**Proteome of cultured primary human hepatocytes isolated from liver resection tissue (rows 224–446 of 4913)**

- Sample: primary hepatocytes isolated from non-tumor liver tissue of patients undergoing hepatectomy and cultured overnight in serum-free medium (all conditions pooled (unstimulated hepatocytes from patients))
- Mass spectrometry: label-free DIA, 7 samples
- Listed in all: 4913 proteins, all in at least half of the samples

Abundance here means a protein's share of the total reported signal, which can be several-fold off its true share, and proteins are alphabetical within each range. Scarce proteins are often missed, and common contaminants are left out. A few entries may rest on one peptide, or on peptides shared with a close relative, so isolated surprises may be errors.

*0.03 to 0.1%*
FGGY_N domain-containing protein (A0A0B4J2A0); Tudor domain-containing protein (A0A0J9YYD9); Putative protein-lysine deacylase ABHD14B (ABHD14B); Short-chain specific acyl-CoA dehydrogenase, mitochondrial (ACADS); Very long-chain specific acyl-CoA dehydrogenase, mitochondrial (ACADVL); Cytoplasmic aconitate hydratase (ACO1); Aconitate hydratase, mitochondrial (ACO2); Peroxisomal acyl-coenzyme A oxidase 2 (ACOX2); Acyl-coenzyme A synthetase ACSM2A, mitochondrial (ACSM2A); Actin, cytoplasmic 2 (ACTG1); Alpha-actinin-1 (ACTN1).
Alcohol dehydrogenase class-3 (ADH5); Alcohol dehydrogenase 6 (ADH6); Glycogen debranching enzyme (AGL); Adenylate kinase 2, mitochondrial (AK2); Adenylate kinase 4, mitochondrial (AK4); Aldo-keto reductase family 1 member C3 (AKR1C3); Aldo-keto reductase family 1 member D1 (AKR1D1); Aldo-keto reductase family 7 member A3 (AKR7A3); Delta-aminolevulinic acid dehydratase (ALAD); Aldehyde dehydrogenase X, mitochondrial (ALDH1B1); Aldehyde dehydrogenase family 3 member A2 (ALDH3A2).
Fructose-bisphosphate aldolase A (ALDOA); Probable imidazolonepropionase (AMDHD1); Annexin A2 (ANXA2); Annexin A4 (ANXA4); Adipocyte plasma membrane-associated protein (APMAP); Apolipoprotein E (APOE); Adenine phosphoribosyltransferase (APRT); Single-strand DNA endonuclease ASTE1 (ASTE1); Sodium/potassium-transporting ATPase subunit alpha-1 (ATP1A1); ATP synthase F(1) complex subunit gamma, mitochondrial (ATP5F1C); ATP synthase F(0) complex subunit f, mitochondrial (ATP5MF).
ATP synthase F(0) complex subunit g, mitochondrial (ATP5MG); ATP synthase peripheral stalk subunit b, mitochondrial (ATP5PB); ATP synthase peripheral stalk subunit d, mitochondrial (ATP5PD); Methylglutaconyl-CoA hydratase, mitochondrial (AUH); Bile acid-CoA:amino acid N-acyltransferase (BAAT); Flavin reductase (NADPH) (BLVRB); Ester hydrolase C11orf54 (C11orf54); Voltage-dependent calcium channel gamma-6 subunit (CACNG6); Calmodulin-1 (CALM1/CALM2/CALM3); Calpain-1 catalytic subunit (CAPN1); Cystathionine beta-synthase (CBS).
T-complex protein 1 subunit theta (CCT8); UMP-CMP kinase (CMPK1); Cytochrome c oxidase subunit 5B, mitochondrial (COX5B); Cytochrome c oxidase subunit 6C (COX6C); Cytochrome c oxidase subunit 7A2, mitochondrial (COX7A2); Lambda-crystallin homolog (CRYL1); Cathepsin B (CTSB); Cathepsin Z (CTSZ); Cytochrome c1, heme protein, mitochondrial (CYC1); Sterol 26-hydroxylase, mitochondrial (CYP27A1); Cytochrome P450 2A6 (CYP2A6).
Cytochrome P450 2C19 (CYP2C19); Cytochrome P450 2C8 (CYP2C8); Cytochrome P450 4F2 (CYP4F2); Netrin receptor DCC (DCC); N(G),N(G)-dimethylarginine dimethylaminohydrolase 1 (DDAH1); Dihydrolipoyl dehydrogenase, mitochondrial (DLD); Dihydrolipoyllysine-residue succinyltransferase component of 2-oxoglutarate dehydrogenase complex, mitochondrial (DLST); Elongation factor 1-delta (EEF1D); Eukaryotic initiation factor 4A-I (EIF4A1); Bifunctional epoxide hydrolase 2 (EPHX2); Endoplasmic reticulum resident protein 44 (ERP44).
S-formylglutathione hydrolase (ESD); Oxaloacetate tautomerase FAHD1, mitochondrial (FAHD1); Oxaloacetate tautomerase FAHD2A, mitochondrial (FAHD2A); Fatty acid synthase (FASN); Farnesyl pyrophosphate synthase (FDPS); Flavin-containing monooxygenase 5 (FMO5); Galactokinase (GALK1); Galactose mutarotase (GALM); Neutral alpha-glucosidase AB (GANAB); Glutamine amidotransferase-like class 1 domain-containing protein 3, mitochondrial (GATD3); 1,4-alpha-glucan-branching enzyme (GBE1).
Glutaryl-CoA dehydrogenase, mitochondrial (GCDH); Rab GDP dissociation inhibitor beta (GDI2); Glycine dehydrogenase (decarboxylating), mitochondrial (GLDC); Lactoylglutathione lyase (GLO1); Glyoxalase domain-containing protein 4 (GLOD4); Glycine N-methyltransferase (GNMT); Glucose-6-phosphate isomerase (GPI); Glutathione S-transferase kappa 1 (GSTK1); Glutathione S-transferase Mu 1 (GSTM1); Hydroxyacylglutathione hydrolase, mitochondrial (HAGH); 2-Hydroxyacid oxidase 1 (HAO1).
3-hydroxyisobutyryl-CoA hydrolase, mitochondrial (HIBCH); Adenosine 5'-monophosphoramidase HINT1 (HINT1); Hexokinase HKDC1 (HKDC1); Hydroxymethylglutaryl-CoA lyase, mitochondrial (HMGCL); Heterogeneous nuclear ribonucleoproteins A2/B1 (HNRNPA2B1); Heterogeneous nuclear ribonucleoprotein K (HNRNPK); 4-hydroxy-2-oxoglutarate aldolase, mitochondrial (HOGA1); Haptoglobin (HP); 11-beta-hydroxysteroid dehydrogenase 1 (HSD11B1); 17-beta-hydroxysteroid dehydrogenase 13 (HSD17B13); 17-beta-hydroxysteroid dehydrogenase type 6 (HSD17B6).
Histone acetyltransferase KAT2A (KAT2A); Ketohexokinase (KHK); Lysosome-associated membrane glycoprotein 1 (LAMP1); La-related protein 7 (LARP7); Protein ERGIC-53 (LMAN1); Vesicular integral-membrane protein VIP36 (LMAN2); Prelamin-A/C (LMNA); Microsomal glutathione S-transferase 1 (MGST1); Microsomal glutathione S-transferase 2 (MGST2); Metallothionein-1G (MT1G); Mitochondrial amidoxime reducing component 2 (MTARC2).
Mitochondrial carrier homolog 2 (MTCH2); Microsomal triglyceride transfer protein large subunit (MTTP); Myosin-9 (MYH9); Myosin regulatory light chain 12B (MYL12B/MYL12A); Myosin light polypeptide 6 (MYL6); NAD kinase 2, mitochondrial (NADK2); Nicotinate phosphoribosyltransferase (NAPRT); Nucleolin (NCL); BOS complex subunit NCLN (NCLN); Protein NDRG2 (NDRG2); Cytochrome c oxidase subunit NDUFA4 (NDUFA4).
NADH-ubiquinone oxidoreductase 75 kDa subunit, mitochondrial (NDUFS1); NADH dehydrogenase [ubiquinone] flavoprotein 1, mitochondrial (NDUFV1); Nucleoside diphosphate kinase (NME1-NME2); Alpha-1-acid glycoprotein 1 (ORM1); Polyadenylate-binding protein 1 (PABPC1); Phenylalanine-4-hydroxylase (PAH); Parkinson disease protein 7 (PARK7); Phenazine biosynthesis-like domain-containing protein (PBLD); Pyruvate carboxylase, mitochondrial (PC); Pterin-4-alpha-carbinolamine dehydratase (PCBD1); Poly(rC)-binding protein 1 (PCBP1).
Poly(rC)-binding protein 2 (PCBP2); Propionyl-CoA carboxylase beta chain, mitochondrial (PCCB); Phosphoglycerate mutase 1 (PGAM1); 6-phosphogluconate dehydrogenase, decarboxylating (PGD); Membrane-associated progesterone receptor component 2 (PGRMC2); Peroxisomal sarcosine oxidase (PIPOX); Pyruvate kinase PKLR (PKLR); Pyruvate kinase PKM (PKM); Plectin (PLEC); Pyridoxine-5'-phosphate oxidase (PNPO); Serum paraoxonase/arylesterase 1 (PON1).
Serum paraoxonase/lactonase 3 (PON3); NADPH--cytochrome P450 reductase (POR); Peptidyl-prolyl cis-trans isomerase F, mitochondrial (PPIF); Peroxiredoxin-4 (PRDX4); Glucosidase 2 subunit beta (PRKCSH); Phosphoserine aminotransferase (PSAT1); Proteasome subunit alpha type-1 (PSMA1); Proteasome subunit beta type-1 (PSMB1); Proteasome subunit beta type-2 (PSMB2); Proteasome activator complex subunit 1 (PSME1); Prostaglandin reductase 1 (PTGR1).
Parathymosin (PTMS); Nicotinate-nucleotide pyrophosphorylase [carboxylating] (QPRT); Ras-related protein Rab-1B (RAB1B); Small ribosomal subunit protein RACK1 (RACK1); GTP-binding nuclear protein Ran (RAN); Large ribosomal subunit protein uL1 (RPL10A); Large ribosomal subunit protein uL11 (RPL12); Large ribosomal subunit protein eL13 (RPL13); Large ribosomal subunit protein uL13 (RPL13A); Large ribosomal subunit protein eL14 (RPL14); Large ribosomal subunit protein eL15 (RPL15).
Large ribosomal subunit protein eL18 (RPL18); Large ribosomal subunit protein eL27 (RPL27); Large ribosomal subunit protein uL15 (RPL27A); Large ribosomal subunit protein eL31 (RPL31); Large ribosomal subunit protein eL6 (RPL6); Large ribosomal subunit protein uL30 (RPL7); Large ribosomal subunit protein eL8 (RPL7A); Dolichyl-diphosphooligosaccharide--protein glycosyltransferase subunit 1 (RPN1); Small ribosomal subunit protein eS10 (RPS10); Small ribosomal subunit protein uS9 (RPS16); Small ribosomal subunit protein uS13 (RPS18).
Small ribosomal subunit protein uS5 (RPS2); Small ribosomal subunit protein eS25 (RPS25); Small ribosomal subunit protein uS3 (RPS3); Small ribosomal subunit protein eS1 (RPS3A); Small ribosomal subunit protein eS8 (RPS8); Small ribosomal subunit protein uS4 (RPS9); Small ribosomal subunit protein uS2 (RPSA); Small COPII coat GTPase SAR1B (SAR1B); Sarcosine dehydrogenase, mitochondrial (SARDH); Protein strawberry notch homolog 1 (SBNO1); Sterol carrier protein 2 (SCP2).
Succinate dehydrogenase [ubiquinone] flavoprotein subunit, mitochondrial (SDHA); SEC14-like protein 2 (SEC14L2); Alpha-1-antitrypsin (SERPINA1); Alpha-1-antichymotrypsin (SERPINA3); Sideroflexin-1 (SFXN1); Serine hydroxymethyltransferase, cytosolic (SHMT1); Tricarboxylate transport protein, mitochondrial (SLC25A1); Mitochondrial carnitine/acylcarnitine carrier protein (SLC25A20); Staphylococcal nuclease domain-containing protein 1 (SND1); Sulfide:quinone oxidoreductase, mitochondrial (SQOR); Translocon-associated protein subunit alpha (SSR1).
Translocon-associated protein subunit delta (SSR4); Hsc70-interacting protein (ST13); Succinate--CoA ligase [ADP/GDP-forming] subunit alpha, mitochondrial (SUCLG1); Transgelin-2 (TAGLN2); Transaldolase (TALDO1); Serotransferrin (TF); Tripeptidyl-peptidase 1 (TPP1); Tubulin alpha-4A chain (TUBA4A); Tubulin beta-2A chain (TUBB2A); Tubulin beta-8 chain (TUBB8); Elongation factor Tu, mitochondrial (TUFM).
Thioredoxin (TXN); Thioredoxin domain-containing protein 5 (TXNDC5); Ubiquitin-associated protein 2-like (UBAP2L); UDP-glucuronosyltransferase 1A4 (UGT1A4); UDP-glucuronosyltransferase 2B10 (UGT2B10); Beta-ureidopropionase (UPB1); Cytochrome b-c1 complex subunit 2, mitochondrial (UQCRC2); Cytochrome b-c1 complex subunit Rieske, mitochondrial (UQCRFS1); Vinculin (VCL); Transitional endoplasmic reticulum ATPase (VCP); Non-selective voltage-gated ion channel VDAC2 (VDAC2).
14-3-3 protein epsilon (YWHAE); 14-3-3 protein gamma (YWHAG); 14-3-3 protein zeta/delta (YWHAZ).